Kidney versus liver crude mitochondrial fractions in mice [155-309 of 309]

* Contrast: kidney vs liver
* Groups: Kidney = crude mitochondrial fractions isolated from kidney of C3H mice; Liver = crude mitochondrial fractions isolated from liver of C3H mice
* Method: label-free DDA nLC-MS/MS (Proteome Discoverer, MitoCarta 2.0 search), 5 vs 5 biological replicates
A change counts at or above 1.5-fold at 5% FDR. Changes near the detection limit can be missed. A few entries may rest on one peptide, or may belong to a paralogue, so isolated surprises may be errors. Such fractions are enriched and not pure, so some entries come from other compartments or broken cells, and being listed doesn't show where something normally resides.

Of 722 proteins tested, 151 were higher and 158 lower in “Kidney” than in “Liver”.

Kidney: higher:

| gene | accession | name | fold | same direction in |
| --- | --- | --- | --- | --- |
| Acot13 | Q9CQR4 | Acyl-coenzyme A thioesterase 13 | 2.9-fold | 5/5 |
| Cox20 | Q9D7J4 | Cytochrome c oxidase assembly protein COX20, mitochondrial | 2.9-fold | 5/5 |
| Ndufb5 | Q9CQH3 | NADH dehydrogenase [ubiquinone] 1 beta subcomplex subunit 5, mitochondrial | 2.9-fold | 5/5 |
| Aco2 | Q99KI0 | Aconitate hydratase, mitochondrial | 2.9-fold | 5/5 |
| Tomm20 | Q9DCC8 | Mitochondrial import receptor subunit TOM20 homolog | 2.8-fold | 5/5 |
| Ckmt1 | P30275 | Creatine kinase U-type, mitochondrial | 2.8-fold | 4/5 |
| Vdac1 | Q60932 | Non-selective voltage-gated ion channel VDAC1 | 2.8-fold | 5/5 |
| Fahd1 | Q8R0F8 | Oxaloacetate tautomerase FAHD1, mitochondrial | 2.7-fold | 5/5 |
| Ndufaf7 | Q9CWG8 | Protein arginine methyltransferase NDUFAF7, mitochondrial | 2.7-fold | 4/4 |
| Mtres1 | Q9CQF4 | Mitochondrial transcription rescue factor 1 | 2.7-fold | 5/5 |
| Prdx5 | P99029 | Peroxiredoxin-5, mitochondrial | 2.6-fold | 5/5 |
| Ndufa6 | Q9CQZ5 | NADH dehydrogenase [ubiquinone] 1 alpha subcomplex subunit 6 | 2.6-fold | 5/5 |
| Ppa2 | Q91VM9 | Inorganic pyrophosphatase 2, mitochondrial | 2.5-fold | 5/5 |
| Fahd2a | Q3TC72 | Oxaloacetate tautomerase Fahd2a, mitochondrial | 2.5-fold | 5/5 |
| Mrpl42 | Q9CPV3 | Large ribosomal subunit protein mL42 | 2.5-fold | 5/5 |
| Cycs | P62897 | Cytochrome c, somatic | 2.5-fold | 5/5 |
| Me3 | Q8BMF3 | NADP-dependent malic enzyme, mitochondrial | 2.4-fold | 5/5 |
| Crat | P47934 | Carnitine O-acetyltransferase | 2.4-fold | 5/5 |
| Akr7a2 | Q8CG76 | Aflatoxin B1 aldehyde reductase member 2 | 2.4-fold | 5/5 |
| Immt | Q8CAQ8 | MICOS complex subunit Mic60 | 2.4-fold | 5/5 |
| Idh3a | Q9D6R2 | Isocitrate dehydrogenase [NAD] subunit alpha, mitochondrial | 2.3-fold | 5/5 |
| Coq10b | Q3THF9 | Coenzyme Q-binding protein COQ10 homolog B, mitochondrial | 2.3-fold | 5/5 |
| L2hgdh | Q91YP0 | L-2-hydroxyglutarate dehydrogenase, mitochondrial | 2.3-fold | 5/5 |
| Micos13 | Q8R404 | MICOS complex subunit MIC13 | 2.2-fold | 5/5 |
| NP_570954 | NP_570954 |  | 2.2-fold | 5/5 |
| Auh | Q9JLZ3 | Methylglutaconyl-CoA hydratase, mitochondrial | 2.2-fold | 5/5 |
| Gsr | P47791 | Glutathione reductase, mitochondrial | 2.2-fold | 5/5 |
| Pdhb | Q9D051 | Pyruvate dehydrogenase E1 component subunit beta, mitochondrial | 2.1-fold | 5/5 |
| Trmt10c | Q3UFY8 | tRNA methyltransferase 10 homolog C | 2.1-fold | 5/5 |
| Slc25a5 | P51881 | ADP/ATP translocase 2 | 2.1-fold | 5/5 |
| Wars2 | Q9CYK1 | Tryptophan--tRNA ligase, mitochondrial | 2.1-fold | 3/3 |
| Triap1 | Q9D8Z2 | TP53-regulated inhibitor of apoptosis 1 | 2.1-fold | 4/4 |
| Afg3l2 | Q8JZQ2 | Mitochondrial inner membrane m-AAA protease component AFG3L2 | 2.1-fold | 5/5 |
| Slc25a42 | Q8R0Y8 | Mitochondrial coenzyme A transporter SLC25A42 | 2-fold | 5/5 |
| Pdha1 | P35486 | Pyruvate dehydrogenase E1 component subunit alpha, somatic form, mitochondrial | 2-fold | 4/5 |
| Acad9 | Q8JZN5 | Complex I assembly factor ACAD9, mitochondrial | 2-fold | 5/5 |
| Pdhx | Q8BKZ9 | Pyruvate dehydrogenase protein X component, mitochondrial | 2-fold | 5/5 |
| NP_082172 | NP_082172 | GeneID:71743 Coasy | 2-fold | 5/5 |
| Ndufb9 | Q9CQJ8 | NADH dehydrogenase [ubiquinone] 1 beta subcomplex subunit 9 | 2-fold | 5/5 |
| Mtx2 | O88441 | Metaxin-2 | 2-fold | 5/5 |
| Hccs | P53702 | Holocytochrome c-type synthase | 2-fold | 5/5 |
| Acot2 | Q9QYR9 | Acyl-coenzyme A thioesterase 2, mitochondrial | 1.9-fold | 5/5 |
| Smim20 | D3Z7Q2 | Small integral membrane protein 20 | 1.9-fold | 5/5 |
| Ndufb6 | Q3UIU2 | NADH dehydrogenase [ubiquinone] 1 beta subcomplex subunit 6 | 1.9-fold | 5/5 |
| Ptges2 | Q8BWM0 | Prostaglandin E synthase 2 | 1.9-fold | 5/5 |
| Mtnd4 | P03911 | NADH-ubiquinone oxidoreductase chain 4 | 1.9-fold | 5/5 |
| Oma1 | Q9D8H7 | Metalloendopeptidase OMA1, mitochondrial | 1.9-fold | 4/4 |
| Ndufa12 | Q7TMF3 | NADH dehydrogenase [ubiquinone] 1 alpha subcomplex subunit 12 | 1.9-fold | 5/5 |
| Mccc1 | Q99MR8 | Methylcrotonoyl-CoA carboxylase subunit alpha, mitochondrial | 1.9-fold | 5/5 |
| Pnpt1 | Q8K1R3 | Polyribonucleotide nucleotidyltransferase 1, mitochondrial | 1.8-fold | 5/5 |
| Clybl | Q8R4N0 | Citramalyl-CoA lyase, mitochondrial | 1.8-fold | 4/5 |
| Ppif | Q99KR7 | Peptidyl-prolyl cis-trans isomerase F, mitochondrial | 1.8-fold | 5/5 |
| Ndufb7 | Q9CR61 | NADH dehydrogenase [ubiquinone] 1 beta subcomplex subunit 7 | 1.8-fold | 5/5 |
| Coq5 | Q9CXI0 | 2-methoxy-6-polyprenyl-1,4-benzoquinol methylase, mitochondrial | 1.7-fold | 5/5 |
| Fh | P97807 | Fumarate hydratase, mitochondrial | 1.7-fold | 5/5 |
| Aldh6a1 | Q9EQ20 | Methylmalonate-semialdehyde/malonate-semialdehyde dehydrogenase [acylating], mitochondrial | 1.7-fold | 5/5 |
| Sfxn1 | Q99JR1 | Sideroflexin-1 | 1.7-fold | 5/5 |
| Mdh2 | P08249 | Malate dehydrogenase, mitochondrial | 1.7-fold | 5/5 |
| Acat1 | Q8QZT1 | Acetyl-CoA acetyltransferase, mitochondrial | 1.6-fold | 5/5 |
| Coa3 | Q9D2R6 | Cytochrome c oxidase assembly factor 3 homolog, mitochondrial | 1.6-fold | 5/5 |
| Mrps6 | P58064 | Small ribosomal subunit protein bS6m | 1.6-fold | 5/5 |
| Nit1 | Q8VDK1 | Deaminated glutathione amidase | 1.6-fold | 5/5 |
| Fxn | O35943 | Frataxin, mitochondrial | 1.6-fold | 4/4 |
| Ndufaf3 | Q9JKL4 | NADH dehydrogenase [ubiquinone] 1 alpha subcomplex assembly factor 3 | 1.6-fold | 5/5 |
| Tufm | Q8BFR5 | Elongation factor Tu, mitochondrial | 1.6-fold | 5/5 |
| Ndufv1 | Q91YT0 | NADH dehydrogenase [ubiquinone] flavoprotein 1, mitochondrial | 1.6-fold | 5/5 |
| Tsfm | Q9CZR8 | Elongation factor Ts, mitochondrial | 1.6-fold | 5/5 |
| Rdh13 | Q8CEE7 | Retinol dehydrogenase 13 | 1.6-fold | 5/5 |
| Cox7a1 | P56392 | Cytochrome c oxidase subunit 7A1, mitochondrial | 1.5-fold | 5/5 |
| Dld | O08749 | Dihydrolipoyl dehydrogenase, mitochondrial | 1.5-fold | 5/5 |
| Timm10b | Q9WV96 | Mitochondrial import inner membrane translocase subunit Tim10 B | 1.5-fold | 4/4 |

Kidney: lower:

| gene | accession | protein | fold | same direction in |
| --- | --- | --- | --- | --- |
| Gcat | O88986 | 2-amino-3-ketobutyrate coenzyme A ligase, mitochondrial | 3.6-fold | 5/5 |
| Mocs1 | Q5RKZ7 | Molybdenum cofactor biosynthesis protein 1 | 3.5-fold | 5/5 |
| Mtarc2 | Q922Q1 | Mitochondrial amidoxime reducing component 2 | 3.5-fold | 5/5 |
| Aco1 | P28271 | Cytoplasmic aconitate hydratase | 3.5-fold | 5/5 |
| Bnip3 | O55003 | BCL2/adenovirus E1B 19 kDa protein-interacting protein 3 | 3.5-fold | 3/3 |
| Mtfp1 | Q9CRB8 | Mitochondrial fission process protein 1 | 3.5-fold | 4/4 |
| Endog | O08600 | Endonuclease G, mitochondrial | 3.5-fold | 4/5 |
| Kmo | Q91WN4 | Kynurenine 3-monooxygenase | 3.4-fold | 5/5 |
| Slc25a20 | Q9Z2Z6 | Mitochondrial carnitine/acylcarnitine carrier protein | 3.3-fold | 5/5 |
| NP_058561 | NP_058561 | GeneID:53415 Htatip2 | 3.3-fold | 4/4 |
| Slc25a23 | Q6GQS1 | Mitochondrial adenyl nucleotide antiporter SLC25A23 | 3.3-fold | 4/4 |
| Paics | Q9DCL9 | Bifunctional phosphoribosylaminoimidazole carboxylase/phosphoribosylaminoimidazole succinocarboxamide synthetase | 3.2-fold | 4/4 |
| Sod1 | P08228 | Superoxide dismutase [Cu-Zn] | 3.2-fold | 5/5 |
| Hsd17b4 | P51660 | Peroxisomal multifunctional enzyme type 2 | 3.1-fold | 5/5 |
| Glud1 | P26443 | Glutamate dehydrogenase 1, mitochondrial | 3.1-fold | 5/5 |
| Trap1 | Q9CQN1 | Heat shock protein 75 kDa, mitochondrial | 3-fold | 5/5 |
| Nadk2 | Q8C5H8 | NAD kinase 2, mitochondrial | 3-fold | 5/5 |
| Fam136a | Q9CR98 | Protein FAM136A | 3-fold | 4/5 |
| Slc25a1 | Q8JZU2 | Tricarboxylate transport protein, mitochondrial | 2.9-fold | 5/5 |
| NP_031559 | NP_031559 | GeneID:12039 Bckdha | 2.9-fold | 5/5 |
| Pcbd2 | Q9CZL5 | Pterin-4-alpha-carbinolamine dehydratase 2 | 2.8-fold | 4/5 |
| Abcd3 | P55096 | ATP-binding cassette sub-family D member 3 | 2.8-fold | 5/5 |
| Aldh2 | P47738 | Aldehyde dehydrogenase, mitochondrial | 2.8-fold | 5/5 |
| Hdhd3 | Q9CYW4 | Haloacid dehalogenase-like hydrolase domain-containing protein 3 | 2.7-fold | 5/5 |
| NP_001027021 | NP_001027021 |  | 2.7-fold | 5/5 |
| Hadha | Q8BMS1 | Trifunctional enzyme subunit alpha, mitochondrial | 2.7-fold | 5/5 |
| Selenoo | Q9DBC0 | Protein adenylyltransferase SelO, mitochondrial | 2.6-fold | 5/5 |
| Acsf3 | Q3URE1 | Malonate--CoA ligase ACSF3, mitochondrial | 2.6-fold | 5/5 |
| Surf1 | P09925 | Surfeit locus protein 1 | 2.6-fold | 5/5 |
| Timm8a1 | Q9WVA2 | Mitochondrial import inner membrane translocase subunit Tim8 A | 2.5-fold | 5/5 |
| Tkt | P40142 | Transketolase | 2.5-fold | 4/5 |
| Ptrh2 | Q8R2Y8 | Peptidyl-tRNA hydrolase 2, mitochondrial | 2.5-fold | 4/4 |
| Acox1 | Q9R0H0 | Peroxisomal acyl-coenzyme A oxidase 1 | 2.5-fold | 4/5 |
| Ptgr3 | Q8BGC4 | Prostaglandin reductase-3 | 2.4-fold | 5/5 |
| Gstk1 | Q9DCM2 | Glutathione S-transferase kappa 1 | 2.4-fold | 5/5 |
| Ndufaf8 | A2AMZ4 | NADH dehydrogenase [ubiquinone] 1 alpha subcomplex assembly factor 8 | 2.4-fold | 4/4 |
| Dhrs1 | Q99L04 | Dehydrogenase/reductase SDR family member 1 | 2.4-fold | 5/5 |
| Synj2bp | Q9D6K5 | Synaptojanin-2-binding protein | 2.3-fold | 5/5 |
| Slc25a13 | Q9QXX4 | Electrogenic aspartate/glutamate antiporter SLC25A13, mitochondrial | 2.3-fold | 5/5 |
| Cyb5b | Q9CQX2 | Cytochrome b5 type B | 2.3-fold | 5/5 |
| Acsm5 | Q8BGA8 | Acyl-coenzyme A synthetase ACSM5, mitochondrial | 2.3-fold | 5/5 |
| Ephx2 | P34914 | Bifunctional epoxide hydrolase 2 | 2.3-fold | 5/5 |
| Acad11 | Q80XL6 | Acyl-CoA dehydrogenase family member 11 | 2.2-fold | 5/5 |
| Mrps31 | Q61733 | Small ribosomal subunit protein mS31 | 2.2-fold | 5/5 |
| Acad10 | Q8K370 | Acyl-CoA dehydrogenase family member 10 | 2.2-fold | 5/5 |
| Dap3 | Q9ER88 | Small ribosomal subunit protein mS29 | 2.2-fold | 5/5 |
| NP_112419 | NP_112419 |  | 2.2-fold | 5/5 |
| Aldh7a1 | Q9DBF1 | Alpha-aminoadipic semialdehyde dehydrogenase | 2.1-fold | 5/5 |
| Slc25a46 | Q9CQS4 | Mitochondrial outer membrane protein SLC25A46 | 2.1-fold | 5/5 |
| Pmpca | Q9DC61 | Mitochondrial-processing peptidase subunit alpha | 2-fold | 5/5 |
| Pitrm1 | Q8K411 | Presequence protease, mitochondrial | 2-fold | 4/5 |
| Ptcd3 | Q14C51 | Small ribosomal subunit protein mS39 | 2-fold | 5/5 |
| Tmem205 | Q91XE8 | Transmembrane protein 205 | 2-fold | 5/5 |
| Mrpl18 | Q9CQL5 | Large ribosomal subunit protein uL18m | 2-fold | 5/5 |
| Mfn1 | Q811U4 | Mitofusin-1 | 2-fold | 5/5 |
| Dhtkd1 | A2ATU0 | 2-oxoadipate dehydrogenase complex component E1 | 2-fold | 5/5 |
| Prxl2a | Q9CYH2 | Peroxiredoxin-like 2A | 2-fold | 5/5 |
| Ptpmt1 | Q66GT5 | Phosphatidylglycerophosphatase and protein-tyrosine phosphatase 1 | 2-fold | 5/5 |
| Lyrm4 | Q8K215 | LYR motif-containing protein 4 | 1.9-fold | 4/4 |
| Slc25a32 | Q8BMG8 | Solute carrier family 25 member 32 | 1.9-fold | 4/4 |
| NP_058043 | NP_058043 |  | 1.9-fold | 5/5 |
| Fdxr | Q61578 | NADPH:adrenodoxin oxidoreductase, mitochondrial | 1.9-fold | 4/5 |
| Abat | P61922 | 4-aminobutyrate aminotransferase, mitochondrial | 1.9-fold | 5/5 |
| Gpx1 | P11352 | Glutathione peroxidase 1 | 1.9-fold | 5/5 |
| Dnajc11 | Q5U458 | DnaJ homolog subfamily C member 11 | 1.9-fold | 5/5 |
| Got2 | P05202 | Aspartate aminotransferase, mitochondrial | 1.9-fold | 5/5 |
| Hint1 | P70349 | Adenosine 5'-monophosphoramidase HINT1 | 1.9-fold | 5/5 |
| Slc25a16 | Q8C0K5 | Solute carrier family 25 member 16 | 1.8-fold | 5/5 |
| Etfdh | Q921G7 | Electron transfer flavoprotein-ubiquinone oxidoreductase, mitochondrial | 1.8-fold | 5/5 |
| Cisd2 | Q9CQB5 | CDGSH iron-sulfur domain-containing protein 2 | 1.8-fold | 5/5 |
| Timm13 | P62075 | Mitochondrial import inner membrane translocase subunit Tim13 | 1.8-fold | 5/5 |
| Ak2 | Q9WTP6 | Adenylate kinase 2, mitochondrial | 1.7-fold | 4/5 |
| Mcur1 | Q9CXD6 | Mitochondrial calcium uniporter regulator 1 | 1.7-fold | 5/5 |
| Coq3 | Q8BMS4 | Ubiquinone biosynthesis O-methyltransferase, mitochondrial | 1.7-fold | 5/5 |
| Cpt1a | P97742 | Carnitine O-palmitoyltransferase 1, liver isoform | 1.7-fold | 5/5 |
| Fech | P22315 | Ferrochelatase, mitochondrial | 1.7-fold | 5/5 |
| Hdhd5 | Q91WM2 | Haloacid dehalogenase-like hydrolase domain-containing 5 | 1.7-fold | 5/5 |
| Phb1 | P67778 | Prohibitin 1 | 1.6-fold | 5/5 |
| Phb2 | O35129 | Prohibitin-2 | 1.6-fold | 4/5 |
| Aass | Q99K67 | Alpha-aminoadipic semialdehyde synthase, mitochondrial | 1.6-fold | 5/5 |
| Gstz1 | Q9WVL0 | Maleylacetoacetate isomerase | 1.6-fold | 5/5 |
| Aldh3a2 | P47740 | Aldehyde dehydrogenase family 3 member A2 | 1.5-fold | 5/5 |
| Poldip2 | Q91VA6 | Polymerase delta-interacting protein 2 | 1.5-fold | 5/5 |
| Tysnd1 | Q9DBA6 | Peroxisomal leader peptide-processing protease | 1.5-fold | 5/5 |